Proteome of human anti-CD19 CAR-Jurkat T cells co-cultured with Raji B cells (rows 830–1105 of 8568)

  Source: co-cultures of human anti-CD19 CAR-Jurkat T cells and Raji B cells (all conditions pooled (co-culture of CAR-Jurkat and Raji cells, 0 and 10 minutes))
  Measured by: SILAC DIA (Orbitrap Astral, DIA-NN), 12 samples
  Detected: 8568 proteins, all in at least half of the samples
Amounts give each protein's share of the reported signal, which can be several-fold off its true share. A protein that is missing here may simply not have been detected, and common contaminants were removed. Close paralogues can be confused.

830. HADHA Trifunctional enzyme subunit alpha, mitochondrial  240 ppm
831. PPP1R8 Nuclear inhibitor of protein phosphatase 1  240 ppm
832. VARS1 Valine--tRNA ligase  240 ppm
833. CYRIB CYFIP-related Rac1 interactor B  240 ppm
834. RIC8B Chaperone Ric-8B  230 ppm
835. GATD3 Glutamine amidotransferase-like class 1 domain-containing protein 3, mitochondrial  230 ppm
836. NDUFS3 NADH dehydrogenase [ubiquinone] iron-sulfur protein 3, mitochondrial  230 ppm
837. GET3 ATPase GET3  230 ppm
838. API5 Apoptosis inhibitor 5  230 ppm
839. NUDT5 ADP-sugar pyrophosphatase  230 ppm
840. RPA3 Replication protein A 14 kDa subunit  230 ppm
841. HADHB Trifunctional enzyme subunit beta, mitochondrial  230 ppm
842. NOL11 Nucleolar protein 11  230 ppm
843. ACSL1 Long-chain-fatty-acid--CoA ligase 1  230 ppm
844. MAP9 Microtubule-associated protein 9  230 ppm
845. HMGB3 High mobility group protein B3  230 ppm
846. PRMT5 Protein arginine N-methyltransferase 5  230 ppm
847. TSN Translin  230 ppm
848. THRAP3 Thyroid hormone receptor-associated protein 3  230 ppm
849. UBE4B Ubiquitin conjugation factor E4 B  230 ppm
850. PRPF8 Pre-mRNA-processing-splicing factor 8  230 ppm
851. CLTA Clathrin light chain A  230 ppm
852. PSMB8 Proteasome subunit beta type-8  230 ppm
853. RANBP2 E3 SUMO-protein ligase RanBP2  230 ppm
854. SYNGR2 Synaptogyrin-2  230 ppm
855. DNAJA2 DnaJ homolog subfamily A member 2  230 ppm
856. TMED10 Transmembrane emp24 domain-containing protein 10  230 ppm
857. TFAM Transcription factor A, mitochondrial  230 ppm
858. DCAF11 DDB1- and CUL4-associated factor 11  230 ppm
859. PRKCSH Glucosidase 2 subunit beta  220 ppm
860. LSM7 U6 snRNA-associated Sm-like protein LSm7  220 ppm
861. GTF2H1 General transcription factor IIH subunit 1  220 ppm
862. POGZ Pogo transposable element with ZNF domain  220 ppm
863. SUGP2 SURP and G-patch domain-containing protein 2  220 ppm
864. WASH6P WAS protein family homolog 6  220 ppm
865. ITPA Inosine triphosphate pyrophosphatase  220 ppm
866. ECHS1 Enoyl-CoA hydratase, mitochondrial  220 ppm
867. LTA4H Leukotriene A-4 hydrolase  220 ppm
868. STK10 Serine/threonine-protein kinase 10  220 ppm
869. ARHGEF1 Rho guanine nucleotide exchange factor 1  220 ppm
870. PGLS 6-phosphogluconolactonase  220 ppm
871. ICAM1 Intercellular adhesion molecule 1  220 ppm
872. TCEA1 Transcription elongation factor A protein 1  220 ppm
873. PSMB9 Proteasome subunit beta type-9  220 ppm
874. ME2 NAD-dependent malic enzyme, mitochondrial  220 ppm
875. SV2A Synaptic vesicle glycoprotein 2A  220 ppm
876. BAZ2A Bromodomain adjacent to zinc finger domain protein 2A  220 ppm
877. LARS1 Leucine--tRNA ligase, cytoplasmic  220 ppm
878. COPB2 Coatomer subunit beta'  220 ppm
879. NAMPT Nicotinamide phosphoribosyltransferase  220 ppm
880. MCTS1 Malignant T-cell-amplified sequence 1  220 ppm
881. EIF5 Eukaryotic translation initiation factor 5  220 ppm
882. BASP1 Brain acid soluble protein 1  220 ppm
883. IDH3B Isocitrate dehydrogenase [NAD] subunit beta, mitochondrial  220 ppm
884. PPM1G Protein phosphatase 1G  220 ppm
885. ALDH18A1 Delta-1-pyrroline-5-carboxylate synthase  220 ppm
886. HK2 Hexokinase-2  220 ppm
887. PECAM1 Platelet endothelial cell adhesion molecule  220 ppm
888. PABPC4 Polyadenylate-binding protein 4  220 ppm
889. TMEM33 Transmembrane protein 33  220 ppm
890. SIN3A Paired amphipathic helix protein Sin3a  220 ppm
891. UQCRC1 Cytochrome b-c1 complex subunit 1, mitochondrial  220 ppm
892. CAPZA2 F-actin-capping protein subunit alpha-2  220 ppm
893. PDCD5 Programmed cell death protein 5  220 ppm
894. SNRPA U1 small nuclear ribonucleoprotein A  220 ppm
895. DNM1L Dynamin-1-like protein  210 ppm
896. ACTR1A Alpha-centractin  210 ppm
897. RABL3 Rab-like protein 3  210 ppm
898. ARPC5 Actin-related protein 2/3 complex subunit 5  210 ppm
899. GRSF1 G-rich sequence factor 1  210 ppm
900. CIAPIN1 Anamorsin  210 ppm
901. ARMT1 Damage-control phosphatase ARMT1  210 ppm
902. ANK2 Ankyrin-2  210 ppm
903. BUB3 Mitotic checkpoint protein BUB3  210 ppm
904. CUX1 Homeobox protein cut-like 1  210 ppm
905. TNPO1 Transportin-1  210 ppm
906. ELL RNA polymerase II elongation factor ELL  210 ppm
907. HNRNPUL2 Heterogeneous nuclear ribonucleoprotein U-like protein 2  210 ppm
908. EIF3D Eukaryotic translation initiation factor 3 subunit D  210 ppm
909. HNRNPUL1 Heterogeneous nuclear ribonucleoprotein U-like protein 1  210 ppm
910. RABEP1 Rab GTPase-binding effector protein 1  210 ppm
911. UBE2M NEDD8-conjugating enzyme Ubc12  210 ppm
912. KNSTRN Small kinetochore-associated protein  210 ppm
913. DIAPH1 Protein diaphanous homolog 1  210 ppm
914. RAB10 Ras-related protein Rab-10  210 ppm
915. STAT3 Signal transducer and activator of transcription 3  210 ppm
916. ESYT2 Extended synaptotagmin-2  210 ppm
917. SCO1 Protein SCO1 homolog, mitochondrial  210 ppm
918. EMG1 Ribosomal RNA small subunit methyltransferase NEP1  210 ppm
919. RARS1 Arginine--tRNA ligase, cytoplasmic  210 ppm
920. TRIM24 Transcription intermediary factor 1-alpha  210 ppm
921. PUF60 Poly(U)-binding-splicing factor PUF60  210 ppm
922. CSK Tyrosine-protein kinase CSK  210 ppm
923. SH3BGRL Adapter SH3BGRL  210 ppm
924. THOC5 THO complex subunit 5  210 ppm
925. RASSF2 Ras association domain-containing protein 2  210 ppm
926. CIRBP Cold-inducible RNA-binding protein  210 ppm
927. UQCRC2 Cytochrome b-c1 complex subunit 2, mitochondrial  210 ppm
928. NEDD8 Ubiquitin-like protein NEDD8  210 ppm
929. PCMT1 Protein-L-isoaspartate(D-aspartate) O-methyltransferase  210 ppm
930. ARPC1B Actin-related protein 2/3 complex subunit 1B  210 ppm
931. ATP5F1E/ATP5F1EP2 ATP synthase F(1) complex subunit epsilon, mitochondrial  210 ppm
932. ARHGAP25 Rho GTPase-activating protein 25  200 ppm
933. GTPBP4 GTP-binding protein 4  200 ppm
934. PRIM2 DNA primase large subunit  200 ppm
935. DBN1 Drebrin  200 ppm
936. TEX264 Testis-expressed protein 264  200 ppm
937. GCC2 GRIP and coiled-coil domain-containing protein 2  200 ppm
938. HCFC1 Host cell factor 1  200 ppm
939. HCLS1 Hematopoietic lineage cell-specific protein  200 ppm
940. MRM3 rRNA methyltransferase 3, mitochondrial  200 ppm
941. GOT1 Aspartate aminotransferase, cytoplasmic  200 ppm
942. MARS2 Methionine--tRNA ligase, mitochondrial  200 ppm
943. DBI Acyl-CoA-binding protein  200 ppm
944. ANXA5 Annexin A5  200 ppm
945. RHOG Rho-related GTP-binding protein RhoG  200 ppm
946. CNN2 Calponin-2  200 ppm
947. RBM14 RNA-binding protein 14  200 ppm
948. DKC1 H/ACA ribonucleoprotein complex subunit DKC1  200 ppm
949. MGAT2 Alpha-1,6-mannosyl-glycoprotein 2-beta-N-acetylglucosaminyltransferase  200 ppm
950. PSMC6 26S proteasome regulatory subunit 10B  200 ppm
951. CAPG Macrophage-capping protein  200 ppm
952. WDR43 WD repeat-containing protein 43  200 ppm
953. RAB21 Ras-related protein Rab-21  200 ppm
954. IDI1 Isopentenyl-diphosphate Delta-isomerase 1  200 ppm
955. LSP1 Lymphocyte-specific protein 1  200 ppm
956. SF3A1 Splicing factor 3A subunit 1  200 ppm
957. TYMS Thymidylate synthase  200 ppm
958. CMAS N-acylneuraminate cytidylyltransferase  200 ppm
959. PGM2 Phosphopentomutase  200 ppm
960. ECH1 Delta(3,5)-Delta(2,4)-dienoyl-CoA isomerase, mitochondrial  200 ppm
961. WDR12 Ribosome biogenesis protein WDR12  200 ppm
962. VRK1 Serine/threonine-protein kinase VRK1  200 ppm
963. PNN Pinin  200 ppm
964. IGF2R Cation-independent mannose-6-phosphate receptor  200 ppm
965. GALNT2 Polypeptide N-acetylgalactosaminyltransferase 2  200 ppm
966. CPNE3 Copine-3  200 ppm
967. APPL1 DCC-interacting protein 13-alpha  200 ppm
968. ATP5MK ATP synthase F(0) complex subunit k, mitochondrial  200 ppm
969. FANCI Fanconi anemia group I protein  200 ppm
970. NPEPPS Puromycin-sensitive aminopeptidase  200 ppm
971. PRPS1 Ribose-phosphate pyrophosphokinase 1  200 ppm
972. CSDE1 Cold shock domain-containing protein E1  200 ppm
973. FAM120A Constitutive coactivator of PPAR-gamma-like protein 1  200 ppm
974. MBNL1 Muscleblind-like protein 1  190 ppm
975. VBP1 Prefoldin subunit 3  190 ppm
976. EIF3L Eukaryotic translation initiation factor 3 subunit L  190 ppm
977. ATM Serine-protein kinase ATM  190 ppm
978. FMC1 Protein FMC1 homolog  190 ppm
979. CTNNA1 Catenin alpha-1  190 ppm
980. SNRPC U1 small nuclear ribonucleoprotein C  190 ppm
981. VPS13C Intermembrane lipid transfer protein VPS13C  190 ppm
982. IQGAP1 Ras GTPase-activating-like protein IQGAP1  190 ppm
983. AIMP2 Aminoacyl tRNA synthase complex-interacting multifunctional protein 2  190 ppm
984. DLST Dihydrolipoyllysine-residue succinyltransferase component of 2-oxoglutarate dehydrogenase complex, mitochondrial  190 ppm
985. ASF1A Histone chaperone ASF1A  190 ppm
986. MRPL43 Large ribosomal subunit protein mL43  190 ppm
987. FAM98B Protein FAM98B  190 ppm
988. DDX6 Probable ATP-dependent RNA helicase DDX6  190 ppm
989. SRC Proto-oncogene tyrosine-protein kinase Src  190 ppm
990. MAP4 Microtubule-associated protein 4  190 ppm
991. MAP7D3 MAP7 domain-containing protein 3  190 ppm
992. PREP Prolyl endopeptidase  190 ppm
993. ACACA Acetyl-CoA carboxylase 1  190 ppm
994. HAT1 Histone acetyltransferase type B catalytic subunit  190 ppm
995. TIMM13 Mitochondrial import inner membrane translocase subunit Tim13  190 ppm
996. TIMM44 Mitochondrial import inner membrane translocase subunit TIM44  190 ppm
997. CCAR2 Cell cycle and apoptosis regulator protein 2  190 ppm
998. PHF5A PHD finger-like domain-containing protein 5A  190 ppm
999. SORD Sorbitol dehydrogenase  190 ppm
1000. SF1 Splicing factor 1  190 ppm
1001. HASPIN Serine/threonine-protein kinase haspin  190 ppm
1002. TUBB6 Tubulin beta-6 chain  190 ppm
1003. RPN2 Dolichyl-diphosphooligosaccharide--protein glycosyltransferase subunit 2  190 ppm
1004. URB2 Unhealthy ribosome biogenesis protein 2 homolog  190 ppm
1005. ERLIN1 Erlin-1  190 ppm
1006. DGLUCY D-glutamate cyclase, mitochondrial  190 ppm
1007. FARSA Phenylalanine--tRNA ligase alpha subunit  190 ppm
1008. BANF1 Barrier-to-autointegration factor  190 ppm
1009. EIF1 Eukaryotic translation initiation factor 1  190 ppm
1010. TLN2 Talin-2  190 ppm
1011. LSM2 U6 snRNA-associated Sm-like protein LSm2  190 ppm
1012. PSMD3 26S proteasome non-ATPase regulatory subunit 3  190 ppm
1013. SLC1A5 Neutral amino acid transporter B(0)  190 ppm
1014. PPP1R21 Protein phosphatase 1 regulatory subunit 21  190 ppm
1015. GAR1 H/ACA ribonucleoprotein complex subunit 1  190 ppm
1016. ITK Tyrosine-protein kinase ITK/TSK  190 ppm
1017. TUT4 Terminal uridylyltransferase 4  190 ppm
1018. PGM1 Phosphoglucomutase-1  190 ppm
1019. UFM1 Ubiquitin-fold modifier 1  190 ppm
1020. VPS35 Vacuolar protein sorting-associated protein 35  190 ppm
1021. HP1BP3 Heterochromatin protein 1-binding protein 3  190 ppm
1022. NAXE NAD(P)H-hydrate epimerase  190 ppm
1023. RBM25 RNA-binding protein 25  190 ppm
1024. ABCB6 ATP-binding cassette sub-family B member 6  190 ppm
1025. DDX39A ATP-dependent RNA helicase DDX39A  190 ppm
1026. ZMAT2 Zinc finger matrin-type protein 2  190 ppm
1027. NDUFA6 NADH dehydrogenase [ubiquinone] 1 alpha subcomplex subunit 6  190 ppm
1028. RDH14 Retinol dehydrogenase 14  190 ppm
1029. SKA3 Spindle and kinetochore-associated protein 3  190 ppm
1030. LRRFIP1 Leucine-rich repeat flightless-interacting protein 1  190 ppm
1031. GEMIN5 Gem-associated protein 5  190 ppm
1032. GNL3 Guanine nucleotide-binding protein-like 3  190 ppm
1033. LRRC47 Leucine-rich repeat-containing protein 47  180 ppm
1034. CUL3 Cullin-3  180 ppm
1035. NCAPD3 Condensin-2 complex subunit D3  180 ppm
1036. SUPT6H Transcription elongation factor SPT6  180 ppm
1037. MTHFD2 Bifunctional methylenetetrahydrofolate dehydrogenase/cyclohydrolase, mitochondrial  180 ppm
1038. EYA3 Protein phosphatase EYA3  180 ppm
1039. MYH10 Myosin-10  180 ppm
1040. NKIRAS1 NF-kappa-B inhibitor-interacting Ras-like protein 1  180 ppm
1041. NUDT9 ADP-ribose pyrophosphatase, mitochondrial  180 ppm
1042. COPS8 COP9 signalosome complex subunit 8  180 ppm
1043. MYO1G Unconventional myosin-Ig  180 ppm
1044. ANXA7 Annexin A7  180 ppm
1045. PSIP1 PC4 and SFRS1-interacting protein  180 ppm
1046. BRIX1 Ribosome biogenesis protein BRX1 homolog  180 ppm
1047. LSM4 U6 snRNA-associated Sm-like protein LSm4  180 ppm
1048. KTN1 Kinectin  180 ppm
1049. RO60 RNA-binding protein RO60  180 ppm
1050. HARS1 Histidine--tRNA ligase, cytoplasmic  180 ppm
1051. SRSF11 Serine/arginine-rich splicing factor 11  180 ppm
1052. THNSL1 Threonine synthase-like 1  180 ppm
1053. PPAT Amidophosphoribosyltransferase  180 ppm
1054. IQGAP2 Ras GTPase-activating-like protein IQGAP2  180 ppm
1055. LMNB2 Lamin-B2  180 ppm
1056. CENPF Centromere protein F  180 ppm
1057. SEC61B Protein transport protein Sec61 subunit beta  180 ppm
1058. CRYZ Quinone oxidoreductase  180 ppm
1059. DDB2 DNA damage-binding protein 2  180 ppm
1060. KPNA4 Importin subunit alpha-3  180 ppm
1061. SDHA Succinate dehydrogenase [ubiquinone] flavoprotein subunit, mitochondrial  180 ppm
1062. RBM4 RNA-binding protein 4  180 ppm
1063. REL Proto-oncogene c-Rel  180 ppm
1064. DSTN Destrin  180 ppm
1065. OTUB1 Ubiquitin thioesterase OTUB1  180 ppm
1066. SRRM2 Serine/arginine repetitive matrix protein 2  180 ppm
1067. IRAG2 Inositol 1,4,5-triphosphate receptor associated 2  180 ppm
1068. ADSL Adenylosuccinate lyase  180 ppm
1069. XPO1 Exportin-1  180 ppm
1070. SWAP70 Switch-associated protein 70  180 ppm
1071. RPUSD2 Pseudouridylate synthase RPUSD2  180 ppm
1072. PDAP1 28 kDa heat- and acid-stable phosphoprotein  180 ppm
1073. VAV2 Guanine nucleotide exchange factor VAV2  180 ppm
1074. MKI67 Proliferation marker protein Ki-67  180 ppm
1075. PPP1R14B Protein phosphatase 1 regulatory subunit 14B  180 ppm
1076. ATP2A2 Sarcoplasmic/endoplasmic reticulum calcium ATPase 2  180 ppm
1077. MVK Mevalonate kinase  180 ppm
1078. HLA-F HLA class I histocompatibility antigen, alpha chain F  180 ppm
1079. NOA1 Nitric oxide-associated protein 1  180 ppm
1080. DPYD Dihydropyrimidine dehydrogenase [NADP(+)]  180 ppm
1081. EIF4A2 Eukaryotic initiation factor 4A-II  180 ppm
1082. RNPS1 RNA-binding protein with serine-rich domain 1  180 ppm
1083. SNRPF Small nuclear ribonucleoprotein F  180 ppm
1084. CDV3 Protein CDV3 homolog  180 ppm
1085. BZW1 eIF5-mimic protein 2  180 ppm
1086. GOLGA3 Golgin subfamily A member 3  180 ppm
1087. RGS10 Regulator of G-protein signaling 10  180 ppm
1088. BLVRA Biliverdin reductase A  180 ppm
1089. ARL3 ADP-ribosylation factor-like protein 3  180 ppm
1090. SEC24C Protein transport protein Sec24C  180 ppm
1091. ATP6V1A V-type proton ATPase catalytic subunit A  180 ppm
1092. GSR Glutathione reductase, mitochondrial  180 ppm
1093. FDFT1 Squalene synthase  180 ppm
1094. BIRC3 Baculoviral IAP repeat-containing protein 3  180 ppm
1095. KIF4A Chromosome-associated kinesin KIF4A  180 ppm
1096. MRPS35 Small ribosomal subunit protein mS35  180 ppm
1097. PSPC1 Paraspeckle component 1  180 ppm
1098. BAG2 BAG family molecular chaperone regulator 2  170 ppm
1099. PIN1 Peptidyl-prolyl cis-trans isomerase NIMA-interacting 1  170 ppm
1100. ZNF207 BUB3-interacting and GLEBS motif-containing protein ZNF207  170 ppm
1101. UPF1 Regulator of nonsense transcripts 1  170 ppm
1102. LSM6 U6 snRNA-associated Sm-like protein LSm6  170 ppm
1103. SKP1 S-phase kinase-associated protein 1  170 ppm
1104. MPST 3-mercaptopyruvate sulfurtransferase  170 ppm
1105. PRPF6 Pre-mRNA-processing factor 6  170 ppm